Title: Arabidopsis thaliana Cysteine sulfinate desulfinase/cysteine desulfurase and related enzymes (At2g43945) [AT2G43945]

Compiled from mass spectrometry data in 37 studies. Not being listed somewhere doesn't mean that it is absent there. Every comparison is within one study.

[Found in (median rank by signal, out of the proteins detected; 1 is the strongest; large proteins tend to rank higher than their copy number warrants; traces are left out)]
- leaf: #910 of 2700 (10 studies, middle half 700 to 1400)
- rosette: #990 of 2500 (5 studies, 520 to 1300)
- seedling: #1400 of 4500 (10 studies, middle half 1100 to 2100)
- whole plant: #1400 of 4600 (5 studies, 930 to 2700)
- leaf epidermis: #1300 of 3700 (1 study)
- seedling (Arabidopsis thaliana with Actinacidiphila cocklensis): #1100 of 2400 (1 study)
- seedling (Arabidopsis thaliana with Actinacidiphila bryophytorum): #1100 of 2400 (1 study)
- leaf epidermis (Arabidopsis thaliana with Fusarium graminearum): #1400 of 3600 (1 study)
- shoot: #2100 of 4800 (4 studies, 1000 to 2900)
- seed: #2900 of 7800 (1 study)

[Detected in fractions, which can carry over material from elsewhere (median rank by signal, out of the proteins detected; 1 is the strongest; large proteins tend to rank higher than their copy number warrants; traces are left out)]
- leaf, ammonium sulfate fraction: #220 of 1300 (1 study)
- leaf apoplast, apoplastic fluid: #380 of 1800 (1 study)
- leaf apoplast, apoplastic fluid (Arabidopsis thaliana with Albugo laibachii): #500 of 2000 (1 study)
- leaf apoplast, apoplastic fluid (Arabidopsis thaliana with Albugo candida): #540 of 2000 (1 study)

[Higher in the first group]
- 24 h white light vs 0 h (etiolated), in whole seedlings of Arabidopsis thaliana Col-0 grown 3 days in the dark: 2.8-fold (n=3)
- 48 h white light vs 0 h (etiolated), in whole seedlings of Arabidopsis thaliana Col-0 grown 3 days in the dark: 3.7-fold (n=3)
- 72 h white light vs 0 h (etiolated), in whole seedlings of Arabidopsis thaliana Col-0 grown 3 days in the dark: 4.1-fold (n=3)
- 96 h white light vs 0 h (etiolated), in whole seedlings of Arabidopsis thaliana Col-0 grown 3 days in the dark: 3.6-fold (n=3)
- light-grown vs dark-grown, in Arabidopsis thaliana cell suspension cultures: 1.9-fold (n=4)
- carbon starvation vs control with carbon, in atg8 nine-gene mutant, in Arabidopsis thaliana plants: 1.6-fold (n=4)